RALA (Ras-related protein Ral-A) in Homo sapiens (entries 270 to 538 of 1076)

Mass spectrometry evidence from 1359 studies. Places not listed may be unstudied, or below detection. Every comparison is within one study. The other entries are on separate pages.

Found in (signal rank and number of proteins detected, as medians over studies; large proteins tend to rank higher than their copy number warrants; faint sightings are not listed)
visceral adipose tissue; rank 910 of 2300 (3 studies, 460 to 1100)
liver metastasis; rank 1600 of 7000 (1 study)
skeletal muscle organoids; rank 580 of 920 (1 study)
urinary bladder; rank 1300 of 4600 (1 study)
HMy2.C1R cells; rank 1700 of 7700 (1 study)
nasal epithelium ALI culture (Homo sapiens with Severe acute respiratory syndrome coronavirus 2); rank 1300 of 4300 (1 study)
medulla oblongata; rank 1000 of 2900 (1 study)
sperm; rank 1100 of 3300 (8 studies, middle half 740 to 1200)
AC16 cells; rank 1600 of 6500 (2 studies, 970 to 2200)
olfactory bulb; rank 1100 of 3000 (2 studies, 860 to 1300)
T-REx-293 cells; rank 1600 of 7100 (2 studies, 1600 to 1700)
epidermis; rank 840 of 1900 (3 studies, 320 to 980)
SK-MEL-2 cells; rank 1600 of 6600 (1 study)
placenta barrier model; rank 1600 of 7000 (1 study)
thyroid gland; rank 1300 of 4100 (2 studies, 670 to 1800)
synovial membrane; rank 1600 of 7000 (1 study)
parietal cortex; rank 1200 of 3700 (1 study)
lung; rank 1100 of 3100 (9 studies, middle half 1000 to 1200)
tonsil; rank 1400 of 5000 (1 study)
HFFF2 cells; rank 1600 of 6700 (1 study)
iPSC-derived astrocytes (Homo sapiens with JC polyomavirus); rank 1700 of 7600 (1 study)
HepaRG cells; rank 930 of 2200 (3 studies, 870 to 1500)
epiretinal membrane; rank 670 of 1200 (1 study)
HT-29 cells; rank 1700 of 7500 (5 studies, 670 to 2300)
left atrial appendage; rank 920 of 2200 (1 study)
monocyte-derived macrophages; rank 1400 of 5000 (8 studies, middle half 840 to 1800)
LP-1 cells; rank 1800 of 8100 (1 study)
CD4+ T cells; rank 1400 of 5200 (4 studies, 1200 to 1800)
ERα-CALUX cells; rank 1400 of 4700 (1 study)
skeletal muscle myotubes; rank 1200 of 3400 (2 studies, 770 to 1500)
colon cancer cells; rank 1600 of 6100 (1 study)
CD4+ CAR-T cells; rank 1400 of 5100 (1 study)
MO3.13 cells; rank 1100 of 3200 (1 study)
LPS141 cells; rank 1600 of 6600 (1 study)
Expi293F cells; rank 1200 of 3400 (1 study)
colorectal adenoma; rank 1500 of 5200 (2 studies, 1100 to 1800)
trophoblast stem cells; rank 1300 of 4400 (1 study)
platelets; rank 1200 of 3500 (5 studies, 710 to 1800)
cortical organoids; rank 1400 of 4900 (4 studies, 860 to 2900)
bone marrow stromal cells; rank 1100 of 2800 (2 studies, 550 to 1600)
A-498 cells; rank 1500 of 5300 (2 studies, 1400 to 1600)
skin; rank 1200 of 3400 (8 studies, middle half 980 to 1200)
BPH1 cells; rank 810 of 1600 (1 study)
IMR-32 cells; rank 1100 of 3200 (1 study)
brain organoids (Homo sapiens with Oropouche virus); rank 1500 of 5200 (1 study)
RPE1 cells; rank 1300 of 3800 (4 studies, 620 to 2000)
stratum corneum; rank 1200 of 3500 (1 study)
iPSC-derived dopaminergic neurons; rank 1900 of 8800 (1 study)
fibroblasts; rank 1600 of 5700 (6 studies, 400 to 3900)
MelJuso cells; rank 1200 of 3400 (1 study)
trophectoderm-like cells; rank 1900 of 8600 (1 study)
OCI-Ly1 cells; rank 1800 of 7900 (1 study)
alveoli; rank 770 of 1400 (1 study)
astrocytes (Homo sapiens with Human immunodeficiency virus 1 with Severe acute respiratory syndrome coronavirus 2); rank 1500 of 5600 (1 study)
DAOY cells; rank 1600 of 5900 (2 studies)
VCaP cells; rank 1600 of 6300 (2 studies, 780 to 2500)
meibomian gland carcinoma cells; rank 1300 of 3800 (1 study)
left atrium; rank 1500 of 5300 (1 study)
NCI-H2030 cells; rank 1600 of 5600 (2 studies, 1400 to 1800)
ECRF24 cells; rank 1200 of 3300 (1 study)
NLF cells; rank 1200 of 3600 (1 study)
colorectal tumor; rank 1300 of 4000 (5 studies, 1100 to 2000)
breast cell lines; rank 1000 of 2300 (1 study)
HL-60 cells; rank 1500 of 5400 (5 studies, 1400 to 2100)
SiHa cells (Homo sapiens with Human papillomavirus type 16); rank 1300 of 3900 (1 study)
colorectal cancer organoids; rank 1700 of 6200 (3 studies, 940 to 2800)
GAMG cells; rank 1800 of 7000 (2 studies, 1200 to 2300)
THP-1 macrophages; rank 1500 of 4800 (7 studies, 800 to 3300)
prostate tumor xenograft; rank 820 of 1500 (1 study)
RD cells; rank 1900 of 7700 (2 studies, 1300 to 2400)
SK-BR-3 cells; rank 1600 of 5600 (3 studies, 1400 to 2700)
lung tumor; rank 1500 of 4700 (5 studies, 550 to 1600)
PC-3 and PC-3M cells; rank 1100 of 2600 (1 study)
BT40 cells; rank 1500 of 4600 (1 study)
glomerulus; rank 920 of 1900 (3 studies, 780 to 1000)
urothelial tumoroids; rank 1300 of 3800 (1 study)
organotypic epidermis; rank 1800 of 6700 (1 study)
rectal cancer; rank 1400 of 4000 (1 study)
SNU-C5 cells (Homo sapiens with Escherichia coli); rank 2100 of 9100 (1 study)
SNU-387 cells; rank 1700 of 6300 (2 studies, 1500 to 1900)
LUHMES cells; rank 1500 of 4700 (2 studies, 1300 to 1700)
motor cortex; rank 1200 of 3000 (1 study)
colon submucosa/wall; rank 1200 of 3000 (1 study)
A375 cells; rank 1700 of 6000 (13 studies, middle half 1600 to 1900)
skeletal muscle; rank 1100 of 2400 (13 studies, middle half 890 to 1600)
medulloblastoma tumor; rank 2000 of 8300 (1 study)
T24 cells; rank 1600 of 5700 (3 studies, 1200 to 3700)
pheochromocytoma cells; rank 1300 of 3600 (1 study)
OE19 cells; rank 1200 of 3200 (1 study)
MRC-5 cells; rank 1500 of 4700 (2 studies, 810 to 2200)
amygdala; rank 910 of 1700 (1 study)
A673 cells; rank 1700 of 5900 (2 studies, 1200 to 2200)
induced regulatory T cells; rank 1300 of 3500 (1 study)
U251 cells; rank 1600 of 5400 (3 studies, 1400 to 2400)
Caco-2 cells (Homo sapiens with Severe acute respiratory syndrome coronavirus 2); rank 1600 of 5100 (4 studies, 1000 to 2000)
HD-MB03 cells; rank 1500 of 4300 (2 studies, 1100 to 1800)
proximal colon; rank 870 of 1600 (1 study)
pancreatic β-like cell spheroids; rank 1100 of 2400 (1 study)
NBL-S cells; rank 1400 of 3900 (1 study)
Huh7 xenograft tumor (Homo sapiens with Mus musculus); rank 1500 of 4400 (1 study)
intestinal organoid monolayers (Homo sapiens with microbial community); rank 1800 of 6300 (1 study)
BE(2)-C cells; rank 1600 of 5400 (2 studies, 1500 to 1800)
HLE-B3 cells; rank 1500 of 4600 (1 study)
HPAC cells; rank 1700 of 6100 (1 study)
HCC827 cells; rank 1500 of 4500 (2 studies, 550 to 2400)
breast tumor; rank 1500 of 4600 (5 studies, 930 to 3100)
neural progenitor cells; rank 1800 of 6500 (4 studies, 920 to 2600)
C-28/I2 cells; rank 1400 of 3800 (1 study)
limbal epithelial stem cells; rank 1400 of 4100 (1 study)
hESC-derived organoids; rank 1900 of 7200 (1 study)
lentoid bodies; rank 2100 of 8700 (1 study)
HepG2 cells; rank 1700 of 6000 (20 studies, middle half 1400 to 2000)
pancreas; rank 1300 of 3600 (6 studies, 450 to 2800)
OPM-2 cells; rank 2000 of 8100 (1 study)
left ventricle; rank 1600 of 5000 (3 studies, 1400 to 1700)
LNCaP cells; rank 1800 of 6100 (6 studies, 1000 to 3100)
hematopoietic stem cells; rank 1300 of 3500 (1 study)
RPTEC/TERT1 cells; rank 1300 of 3300 (2 studies, 870 to 1700)
LS174T cells; rank 1600 of 4700 (2 studies, 730 to 2400)
U2OS cells; rank 1600 of 4800 (20 studies, middle half 1200 to 2300)
neural stem cell spheroids; rank 1200 of 2600 (1 study)
A1847 cells; rank 1500 of 4400 (1 study)
HCT-15 cells; rank 1700 of 5900 (2 studies, 1600 to 1900)
colon organoids; rank 1300 of 3300 (3 studies, 1200 to 2100)
SK-MEL-239 cells; rank 1600 of 4700 (1 study)
neuroblastoma cells; rank 900 of 1600 (3 studies, 550 to 2300)
distal colon; rank 900 of 1600 (1 study)
PC-3 cells; rank 1700 of 5800 (8 studies, middle half 1500 to 2200)
placental villi (Homo sapiens with Zika virus); rank 1300 of 3200 (1 study)
HEK293 cells; rank 1800 of 5900 (45 studies, middle half 1200 to 2300)
cytotrophoblast progenitor cells; rank 1200 of 2900 (1 study)
C3A cells; rank 1300 of 3400 (1 study)
T2 cells; rank 1600 of 4700 (1 study)
1411H cells; rank 1000 of 2100 (1 study)
Jurkat cells; rank 1800 of 6400 (14 studies, middle half 1200 to 2500)
medulloblastoma; rank 2000 of 7700 (2 studies, 1900 to 2100)
MCF-7 cells; rank 1600 of 4600 (31 studies, middle half 1100 to 2000)
cultured cancer cells; rank 2100 of 8300 (1 study)
AMO-1 cells; rank 1700 of 5300 (1 study)
right atrial appendage; rank 1400 of 3900 (1 study)
mesenchymal stem cells; rank 1600 of 5100 (4 studies, 680 to 1800)
SK-MEL-28 cells; rank 1900 of 7000 (2 studies, 950 to 2900)
CD34+ hematopoietic stem/progenitor cells; rank 1900 of 7000 (1 study)
pancreatic tumor; rank 1700 of 5100 (4 studies, 1400 to 1900)
transplanted colon organoids; rank 1600 of 4700 (1 study)
heart; rank 1400 of 3500 (4 studies, 550 to 2300)
astrocytes (Homo sapiens with Severe acute respiratory syndrome coronavirus 2); rank 1800 of 5600 (1 study)
MKN cells; rank 1100 of 2200 (1 study)
Huh-7 Lunet cells; rank 1200 of 2700 (1 study)
SNU-423 cells; rank 1900 of 6600 (1 study)
HFF-1 cells (Homo sapiens with Monkeypox virus); rank 1300 of 3000 (1 study)
MCF7 and T47D cells; rank 2000 of 7400 (1 study)
SNU-C5 cells; rank 2100 of 8000 (1 study)
urine; rank 1100 of 2100 (4 studies, 360 to 1600)
THP-1 cells (Homo sapiens with Mycobacterium marinum); rank 1300 of 3100 (1 study)
CD3+ T cells; rank 1300 of 3100 (1 study)
fibroblastic foci; rank 1200 of 2700 (1 study)
CHME3 cells; rank 1500 of 3800 (1 study)
terminal ileum; rank 930 of 1500 (1 study)
T-ALL cells; rank 1700 of 4800 (2 studies, 610 to 2700)
left ventricle myocardium; rank 1200 of 2700 (1 study)
T cells; rank 1600 of 4200 (6 studies, 890 to 2700)
1321N1 cells; rank 2500 of 11000 (1 study)
type 2 skeletal muscle fibers; rank 1100 of 1900 (1 study)
HFE cells; rank 990 of 1700 (1 study)
neutrophils; rank 1400 of 3200 (3 studies, 580 to 1800)
WaGa cells (Homo sapiens with Merkel cell polyomavirus); rank 1600 of 4200 (1 study)
ReN-derived astrocytes; rank 1200 of 2300 (1 study)
femoral artery; rank 1500 of 3600 (1 study)
Tig120 fibroblasts; rank 1400 of 3500 (1 study)
ovarian carcinoma; rank 1600 of 4400 (1 study)
MDA-MB-231 cells; rank 1700 of 4700 (33 studies, middle half 1200 to 2200)
kidney tubules; rank 1700 of 5000 (1 study)
pancreatic tumor epithelium; rank 1400 of 3200 (1 study)
iPSC-derived myoblasts; rank 1900 of 5700 (1 study)
foreskin fibroblasts; rank 1300 of 3000 (3 studies, 760 to 1700)
CD8+ T cell clones; rank 1300 of 2800 (1 study)
right ventricle myocardium; rank 1300 of 2600 (1 study)
U937 cells; rank 1800 of 5400 (6 studies, 1200 to 2700)
interventricular septum; rank 1800 of 5400 (1 study)
LM3 cells; rank 1800 of 5300 (1 study)
carotid atherosclerotic plaque; rank 1400 of 3000 (2 studies, 1000 to 1700)
HEK293T cells; rank 1900 of 5600 (34 studies, middle half 1400 to 2300)
heart left ventricle; rank 2100 of 6800 (2 studies, 1600 to 2500)
mature monocyte-derived dendritic cells; rank 1500 of 3800 (1 study)
pancreatic islets; rank 1700 of 4700 (3 studies, 860 to 2300)
OV81.2 cells; rank 2100 of 7200 (1 study)
TEX cells; rank 2100 of 6800 (1 study)
MDA-MB-468 cells; rank 1900 of 5600 (5 studies, 1100 to 2400)
HUVEC-CS cells; rank 2000 of 5900 (1 study)
exocrine pancreas; rank 1900 of 5800 (2 studies, 880 to 3000)
NCI-H1650 cells; rank 1500 of 3300 (1 study)
kidney organoids; rank 1500 of 3500 (1 study)
UPMD2 cells; rank 1400 of 3200 (1 study)
A549-hACE2 cells (Homo sapiens with Severe acute respiratory syndrome coronavirus 2); rank 2100 of 6700 (1 study)
double-positive cells; rank 2000 of 5800 (1 study)
duodenum; rank 990 of 1500 (1 study)
astrocytes; rank 1600 of 4000 (3 studies, 1300 to 2000)
mammary xenograft tumor (Homo sapiens with Mus musculus); rank 2300 of 8100 (1 study)
BEAS-2B cells; rank 1300 of 2500 (1 study)
mature monocyte-derived dendritic cells (Homo sapiens with human herpesvirus 1); rank 1600 of 3800 (1 study)
KG-1 cells; rank 2000 of 6000 (1 study)
mature monocyte-derived dendritic cells (Homo sapiens with human herpesvirus 2); rank 1600 of 3800 (1 study)
HCT116 cells; rank 1900 of 5400 (30 studies, middle half 1500 to 2300)
Hs 578T cells; rank 2000 of 5600 (2 studies, 740 to 3200)
BT-474 cells; rank 2000 of 6100 (3 studies, 1800 to 3900)
SaOS-2 cells; rank 2200 of 7000 (1 study)
A549 cells; rank 2100 of 6500 (23 studies, middle half 1600 to 3200)
LN-229 cells; rank 1400 of 2900 (1 study)
A549-hACE2 cells; rank 2200 of 6700 (1 study)
CD4+CCR6+ T cells; rank 1900 of 5000 (1 study)
melanoma; rank 2300 of 7300 (3 studies, 1000 to 2400)
PeTa cells; rank 1600 of 3700 (1 study)
RC-K8 cells; rank 2300 of 7800 (1 study)
skin tumor; rank 2100 of 6500 (1 study)
monocytes (Homo sapiens with Zika virus); rank 1400 of 2800 (1 study)
neurons; rank 2000 of 5800 (1 study)
bone marrow mesenchymal stromal cells; rank 1800 of 4800 (2 studies, 1000 to 2700)
ACH-3P cells; rank 1300 of 2600 (1 study)
tear fluid; rank 1300 of 2600 (2 studies, 920 to 1800)
differentiated neurons; rank 1500 of 3200 (1 study)
iPSC-derived neural cells; rank 2400 of 8300 (1 study)
EGI-1 cells; rank 2000 of 5800 (1 study)
pericytes (Homo sapiens with Severe acute respiratory syndrome coronavirus 2); rank 2200 of 6500 (1 study)
NUGC cells; rank 1300 of 2200 (1 study)
prostate cancer cells; rank 2400 of 8400 (2 studies, 2400 to 2500)
pericytes; rank 2200 of 6500 (1 study)
pancreatic duct-like organoids; rank 1900 of 5200 (2 studies, 1500 to 2300)
Ramos cells; rank 2000 of 5500 (4 studies, 1600 to 2500)
liver spheroids; rank 1600 of 3600 (2 studies, 940 to 2300)
hepatic progenitor cells; rank 1600 of 3400 (1 study)
SK-N-BE(2)-C cells; rank 1800 of 4700 (1 study)
CD8+ CAR-T cells; rank 2200 of 6400 (1 study)
CHLA-266 cells; rank 1400 of 2700 (1 study)
HGEK-16 gingival keratinocytes (Homo sapiens with Aggregatibacter aphrophilus); rank 1600 of 3300 (1 study)
type 1 skeletal muscle fibers; rank 1200 of 1900 (1 study)
MV4-11 cells; rank 2200 of 6300 (6 studies, 720 to 2600)
blastocyst; rank 2100 of 5800 (1 study)
lymphoblastoid cells; rank 1600 of 3600 (2 studies, 1300 to 1900)
Huh1 cells; rank 2100 of 5900 (2 studies, 1700 to 2500)
ACHN cells; rank 1600 of 3400 (1 study)
seminal vesicle; rank 1200 of 1800 (1 study)
HGEK-16 gingival keratinocytes (Homo sapiens with Aggregatibacter actinomycetemcomitans); rank 1600 of 3300 (1 study)
OVCAR-8 cells; rank 2100 of 6000 (3 studies, 960 to 2300)
Hep3B2.1-7 cells; rank 2200 of 6600 (1 study)
cultured breast cell line; rank 2300 of 6900 (1 study)
HPAF-II cells; rank 1400 of 2700 (3 studies, 520 to 2300)
dermal microvascular endothelial cells; rank 2200 of 6700 (2 studies, 1200 to 3300)
Caki-2 cells; rank 1600 of 3300 (1 study)
MKL-1 cells (Homo sapiens with Merkel cell polyomavirus); rank 1700 of 3900 (1 study)
SKM-1 cells; rank 2100 of 6000 (1 study)
memory T cells; rank 2000 of 5500 (1 study)
spleen; rank 1600 of 3200 (1 study)
K562 cells; rank 2100 of 6000 (22 studies, middle half 1500 to 2800)
LS180 cells; rank 2900 of 11000 (1 study)
HK-2 cells; rank 1900 of 4600 (2 studies, 630 to 3100)
liver; rank 1900 of 4800 (16 studies, middle half 1400 to 2200)
naive T cells; rank 2000 of 5400 (1 study)
mitral valve; rank 1500 of 3000 (1 study)
right atrium; rank 2000 of 5200 (2 studies, 1500 to 2600)
pericytes (Homo sapiens with Human immunodeficiency virus 1 with Severe acute respiratory syndrome coronavirus 2); rank 2300 of 6500 (1 study)
H1299 cells; rank 2400 of 7500 (2 studies, 1600 to 3300)
SUIT-2.028 cells; rank 1200 of 1700 (1 study)
HBEC3-KT cells; rank 1900 of 4600 (1 study)
bile; rank 1300 of 2000 (2 studies, 1100 to 1400)
NB4 cells; rank 2000 of 4900 (2 studies, 1600 to 2400)
SU-DIPGXIII cells; rank 1400 of 2600 (1 study)
AML cells; rank 2200 of 6000 (3 studies, 1200 to 3000)
H460 cells; rank 2000 of 4800 (2 studies, 1700 to 2200)